**Homo sapiens OAS2 2'-5'-oligoadenylate synthase 2 (entries 1 to 174 of 348)**

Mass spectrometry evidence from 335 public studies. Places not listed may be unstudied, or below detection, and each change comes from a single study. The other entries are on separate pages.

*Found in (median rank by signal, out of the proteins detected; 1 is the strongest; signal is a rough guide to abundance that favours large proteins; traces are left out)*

OSU-CLL cells | no. 54 of 840 (1 study)
mammary xenograft tumor (Homo sapiens with Mus musculus) | no. 210 of 8300 (1 study)
pericytes | no. 250 of 6500 (1 study)
OCI-Ly1 cells | no. 280 of 7900 (1 study)
lymphoblastoid cells | no. 230 of 3600 (2 studies, 85 to 380)
MCF7-TR cells | no. 240 of 3100 (1 study)
OKF6/TERT1 cells | no. 390 of 4100 (1 study)
pericytes (Homo sapiens with Human immunodeficiency virus 1 with Severe acute respiratory syndrome coronavirus 2) | no. 510 of 6500 (1 study)
pericytes (Homo sapiens with Severe acute respiratory syndrome coronavirus 2) | no. 590 of 6500 (1 study)
nasal epithelium ALI culture (Homo sapiens with Severe acute respiratory syndrome coronavirus 2) | no. 480 of 4300 (1 study)
NB4 cells | no. 460 of 3800 (1 study)
NCI-H929 cells | no. 720 of 8500 (1 study)
THP-1 cells (Homo sapiens with Mycobacterium marinum) | no. 440 of 3100 (1 study)
pleura | no. 600 of 5500 (1 study)
BT40 cells | no. 590 of 4600 (1 study)
MCF7 and T47D cells | no. 760 of 7400 (1 study)
Panc 10.05 cells | no. 660 of 5500 (1 study)
tumor pericytes | no. 680 of 5600 (1 study)
prostate cancer organoids | no. 840 of 7100 (1 study)
CD4+CCR6+ T cells | no. 720 of 5000 (1 study)
pancreatic ductal adenocarcinoma cells | no. 380 of 1400 (1 study)
N/TERT-1 keratinocytes | no. 870 of 6900 (1 study)
monocytes (Homo sapiens with Zika virus) | no. 580 of 2800 (1 study)
DKFZ-BT40 cells | no. 830 of 5600 (1 study)
Hs 766T cells | no. 590 of 2700 (1 study)
head and neck squamous cell carcinoma tumor | no. 1100 of 9200 (1 study)
HFF-1 cells (Homo sapiens with Human betaherpesvirus 5) | no. 880 of 5100 (1 study)
MUTZ-3 cells | no. 830 of 4200 (1 study)
KMS-34 cells | no. 900 of 4700 (1 study)
NALM-6 cells | no. 1200 of 8100 (1 study)
SW1990 cells | no. 1100 of 7000 (1 study)
RPMI-8226 cells | no. 950 of 4900 (3 studies, 230 to 2800)
vertebra bone marrow | no. 1000 of 5400 (1 study)
peripheral blood mononuclear cells | no. 1100 of 6100 (4 studies, 710 to 2500)
intracellular in epithelial cells (Pseudomonas aeruginosa with Homo sapiens) | no. 940 of 4200 (1 study)
microglia | no. 1300 of 7200 (1 study)
memory T cells | no. 1100 of 5500 (1 study)
induced regulatory T cells | no. 890 of 3500 (1 study)
craniopharyngioma | no. 1100 of 5300 (1 study)
CD4+ T cells | no. 1400 of 7700 (3 studies, 1100 to 1500)
pancreatic tumor epithelium | no. 910 of 3200 (1 study)
valve interstitial cells | no. 1400 of 7600 (1 study)
bone marrow plasma cells | no. 1200 of 4900 (2 studies, 570 to 1700)
iPSC-derived macrophages | no. 1400 of 7200 (2 studies, 1300 to 1500)
THP-1 cells | no. 1200 of 4600 (8 studies, middle half 920 to 2200)
T cells | no. 1100 of 4400 (5 studies, 910 to 1500)
THP-1 cells (Homo sapiens with Semliki Forest virus) | no. 1200 of 4900 (1 study)
naive T cells | no. 1300 of 5400 (1 study)
hCMEC/D3 cells | no. 1300 of 5500 (2 studies, 740 to 1800)
macrophages | no. 1100 of 3600 (2 studies, 840 to 1300)
intermediate monocytes | no. 1100 of 4100 (1 study)
chronic lymphocytic leukemia cells | no. 1100 of 3800 (3 studies, 700 to 1200)
N/TERT keratinocytes | no. 1200 of 4700 (1 study)
SCaBER cells | no. 1400 of 5400 (1 study)
Burkitt lymphoma tumor | no. 1300 of 4900 (1 study)
activated CD4+ T cells | no. 1100 of 3400 (1 study)
nasal mucosa | no. 1200 of 4000 (1 study)
nasal epithelium ALI culture | no. 1300 of 4300 (1 study)
meibomian gland carcinoma cells | no. 1200 of 3800 (1 study)
bile duct | no. 1400 of 4600 (1 study)
ovarian tumor | no. 1700 of 7300 (3 studies, 1600 to 1800)
pelvis bone marrow | no. 1500 of 5500 (1 study)
HMy2.C1R cells | no. 1800 of 7700 (1 study)
regulatory T cells | no. 1200 of 3100 (1 study)
pancreatic tumor | no. 1500 of 5100 (4 studies, 1300 to 1700)
B cells | no. 1100 of 2900 (3 studies, 610 to 2900)
melanoma | no. 1800 of 7300 (1 study)
metastatic pancreatic ductal adenocarcinoma tumor | no. 1800 of 7000 (1 study)
astrocytes (Homo sapiens with Severe acute respiratory syndrome coronavirus 2) | no. 1700 of 5600 (1 study)
RS4;11 cells | no. 1700 of 5800 (1 study)
CD8+ T cells | no. 1200 of 2800 (2 studies, 660 to 1700)
CD8+ CAR-T cells | no. 1800 of 6400 (1 study)
BT-549 cells | no. 1800 of 5900 (2 studies, 630 to 2900)
SD-1 cells | no. 1700 of 5700 (1 study)
astrocytes | no. 1700 of 5600 (1 study)
thymus | no. 1300 of 3100 (1 study)
conventional CD4+ T cells | no. 1300 of 3000 (1 study)
lung | no. 2000 of 7300 (4 studies, 1500 to 2400)
THP-1 macrophages (Homo sapiens with Vaccinia virus) | no. 2100 of 7200 (1 study)
HT-29 cells | no. 2300 of 9100 (3 studies, 1300 to 4200)
ocular surface | no. 980 of 1600 (1 study)
monocytes | no. 1400 of 3000 (2 studies, 480 to 2200)
limbal epithelial stem cells | no. 1600 of 4100 (1 study)
astrocytes (Homo sapiens with Human immunodeficiency virus 1 with Severe acute respiratory syndrome coronavirus 2) | no. 1900 of 5600 (1 study)
olfactory mucosa | no. 1400 of 3300 (1 study)
oral squamous cell carcinoma | no. 1700 of 4600 (1 study)
liver sinusoidal endothelial cells | no. 2100 of 6800 (1 study)
breast tumor | no. 1400 of 3200 (5 studies, 370 to 1600)
monocyte-derived macrophages | no. 1900 of 5700 (6 studies, 380 to 3700)
CD4+ CAR-T cells | no. 1800 of 5100 (1 study)
bronchoalveolar lavage fluid | no. 1800 of 4600 (1 study)
mobilized peripheral blood CD34+ cells | no. 2400 of 8300 (1 study)
CD3+ T cells | no. 1500 of 3100 (1 study)
CD34+ hematopoietic stem/progenitor cells | no. 2200 of 7000 (1 study)
JeKo-1 cells | no. 2000 of 5500 (1 study)
Ramos cells | no. 2000 of 5500 (4 studies, 1400 to 2800)
CuFi-5 cells | no. 1700 of 3700 (1 study)
H226 cells | no. 1600 of 3100 (1 study)
liver metastasis | no. 2300 of 7000 (1 study)
epidermis of skin equivalent | no. 1700 of 3700 (1 study)
organotypic epidermis | no. 2300 of 6700 (1 study)
tonsil | no. 2000 of 5000 (1 study)
liver | no. 2000 of 4900 (14 studies, middle half 1700 to 2700)
urothelial cells | no. 2500 of 7500 (1 study)
THP-1 macrophages | no. 2000 of 4900 (5 studies, 1100 to 2100)
pancreatic ductal adenocarcinoma xenograft (Homo sapiens with Mus musculus) | no. 1500 of 2800 (1 study)
hepatocytes | no. 2100 of 5200 (1 study)
B-ALL cells | no. 1200 of 1800 (1 study)
synovial membrane | no. 2400 of 7000 (1 study)
pelvis | no. 2100 of 5400 (1 study)
skin fibroblasts | no. 1900 of 4100 (3 studies, 1300 to 2500)
tear fluid | no. 1600 of 3100 (4 studies, 850 to 2100)
T47D cells | no. 2100 of 5200 (2 studies, 2000 to 2200)
HPAC cells | no. 2300 of 6100 (1 study)
metastatic tumor | no. 1400 of 2100 (1 study)
lymphoma cell lines | no. 2900 of 9100 (1 study)
MM.1S cells | no. 2600 of 6900 (4 studies, 1600 to 4000)
urothelial cells (Homo sapiens with BK polyomavirus) | no. 2700 of 7500 (1 study)
H4 cells | no. 2200 of 5100 (1 study)
MDA-MB-415 cells | no. 2000 of 4000 (1 study)
blood neutrophils | no. 2100 of 4500 (3 studies, 1200 to 3300)
AML blasts | no. 2400 of 5800 (2 studies, 1900 to 2900)
HGEK-16 gingival keratinocytes (Homo sapiens with Aggregatibacter actinomycetemcomitans) | no. 1800 of 3300 (1 study)
HFFF-TERT fibroblasts (Homo sapiens with human cytomegalovirus) | no. 2400 of 5800 (1 study)
skin | no. 2200 of 4700 (3 studies, 2000 to 2200)
fibroblasts (Homo sapiens with Human betaherpesvirus 5) | no. 2600 of 6900 (1 study)
lung tumor | no. 2400 of 5700 (4 studies, 1800 to 2800)
HPDE cells | no. 1600 of 2500 (1 study)
mesenchymal stem cells | no. 2700 of 6900 (2 studies, 1200 to 4100)
HGEK-16 gingival keratinocytes (Homo sapiens with Aggregatibacter aphrophilus with Aggregatibacter actinomycetemcomitans) | no. 1900 of 3300 (1 study)
SK-OV-3 cells | no. 1800 of 2900 (1 study)
dermal fibroblasts | no. 2800 of 7500 (2 studies, 1200 to 4400)
SCC-25 cells | no. 1900 of 3300 (1 study)
H1944 cells | no. 1700 of 2700 (1 study)
interventricular septum | no. 2400 of 5400 (1 study)
PNT1A cells | no. 2400 of 5300 (1 study)
HFFF2 cells (Homo sapiens with Human betaherpesvirus 5) | no. 2800 of 6800 (1 study)
stratum corneum | no. 2000 of 3500 (1 study)
BJ fibroblasts | no. 1700 of 2500 (1 study)
cultured cancer cells | no. 3100 of 8300 (1 study)
HGEK-16 gingival keratinocytes | no. 1900 of 3100 (1 study)
fibroblasts | no. 3000 of 7600 (1 study)
keratinocytes | no. 2300 of 4600 (2 studies, 1300 to 3400)
SEM cells | no. 3100 of 8100 (1 study)
circulating osteoprogenitor cells | no. 1900 of 2900 (1 study)
HGEK-16 gingival keratinocytes (Homo sapiens with Aggregatibacter aphrophilus) | no. 2000 of 3300 (1 study)
exocrine pancreas parenchyma | no. 2700 of 5900 (1 study)
skull bone marrow | no. 2300 of 4300 (1 study)
aortic endothelial cells | no. 2200 of 3700 (1 study)
skin organoid epidermis | no. 3000 of 7100 (1 study)
HUVEC | no. 2900 of 6300 (2 studies, 1300 to 4500)
carotid atherosclerotic plaque | no. 2400 of 4400 (1 study)
Calu-3 cells (Homo sapiens with Severe acute respiratory syndrome coronavirus 2) | no. 3200 of 7400 (3 studies, 2200 to 4500)
colorectal tumor | no. 3400 of 8000 (2 studies, 3300 to 3400)
HPNE cells | no. 2600 of 4900 (1 study)
SCC13 cells | no. 2500 of 4400 (1 study)
pancreatic stroma | no. 2800 of 5300 (1 study)
spleen | no. 2200 of 3200 (1 study)
subcutaneous adipose tissue | no. 2400 of 3900 (1 study)
vertebra | no. 3000 of 5700 (1 study)
kidney tubular epithelial cells | no. 3800 of 9200 (1 study)
RC-K8 cells | no. 3500 of 7800 (1 study)
DKFZ-BT66 cells | no. 3000 of 5700 (1 study)
leukemic stem/progenitor cells | no. 3700 of 7800 (1 study)
breast | no. 3400 of 6600 (2 studies, 1900 to 4800)
skull | no. 3000 of 5100 (1 study)
PC-3 cells | no. 3600 of 7200 (4 studies, 1000 to 5900)
sperm | no. 3500 of 6800 (2 studies, 3100 to 3900)
ovarian carcinoma | no. 2900 of 4400 (1 study)
iPSC-derived endothelial cells | no. 3600 of 6700 (1 study)
Jurkat cells | no. 3700 of 7000 (8 studies, middle half 2700 to 4500)
colon | no. 3100 of 4800 (3 studies, 2700 to 3600)
colon mucosa | no. 3100 of 4900 (1 study)
liver spheroids | no. 3500 of 5900 (1 study)